# CHLRE_01g044600v5 – SMP-LTD domain-containing protein in Chlamydomonas reinhardtii

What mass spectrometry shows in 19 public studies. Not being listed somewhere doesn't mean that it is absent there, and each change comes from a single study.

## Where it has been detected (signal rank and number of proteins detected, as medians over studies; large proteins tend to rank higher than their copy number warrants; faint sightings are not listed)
  cultured cells	no. 840 of 2600 (17 studies, middle half 760 to 950)

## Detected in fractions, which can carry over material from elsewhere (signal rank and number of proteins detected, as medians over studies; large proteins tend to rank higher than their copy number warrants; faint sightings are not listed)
  cultured cells, membranes	no. 530 of 1800 (1 study)
  cultured cells, thylakoids	no. 650 of 2200 (1 study)

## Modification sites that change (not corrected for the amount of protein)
  S482 phosphorylation (CHLRE_01g044600v5): high light for 24 h vs normal light [Chlamydomonas reinhardtii cells grown photoautotrophically in TP medium (strains CC-124, CC-125 and CC-4375 IFT46::YFP)]: 2.3x higher (n=12)